ECM1 (Ecm1p) in Candida albicans

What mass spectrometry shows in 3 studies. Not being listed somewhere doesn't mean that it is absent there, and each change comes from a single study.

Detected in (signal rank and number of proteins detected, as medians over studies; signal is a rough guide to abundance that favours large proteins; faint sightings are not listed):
- cultured cells: #2000 of 3600 (3 studies, 1800 to 2100)

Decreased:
- Candida albicans SC5314 cells; Lee medium vs YNB minimal medium: 3.7× (n=4)
- Candida albicans SC5314 cells; Spider medium vs YNB minimal medium: 2.2× (n=4)